**NSP3 (Thiohydroximate-O-sulfate sulfur/sulfate-lyase (nitrile-forming) NSP3), Arabidopsis thaliana [O04318]**

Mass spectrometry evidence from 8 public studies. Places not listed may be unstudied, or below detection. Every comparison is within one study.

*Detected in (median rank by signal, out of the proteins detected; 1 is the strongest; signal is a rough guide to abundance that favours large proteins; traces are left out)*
- shoot: rank 470 of 5300 (2 studies, 460 to 470)
- root: rank 1300 of 6600 (5 studies, 170 to 4400)
- whole plant: rank 2000 of 8400 (2 studies)
- seedling: rank 3400 of 6800 (1 study)

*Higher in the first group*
- nitrogen starvation vs control with nitrogen, in atg5 knockout — Arabidopsis thaliana plants — 1.5x (n=4)
- nitrogen starvation vs control with nitrogen, in atg7 knockout — Arabidopsis thaliana plants — 54x (n=4)
- nitrogen starvation vs control with nitrogen, in atg8 nine-gene mutant — Arabidopsis thaliana plants — 97x (n=4)

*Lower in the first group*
- ctu2 mutant vs wild type — roots of 15-day-old Arabidopsis thaliana seedlings — 1.8x (n=6)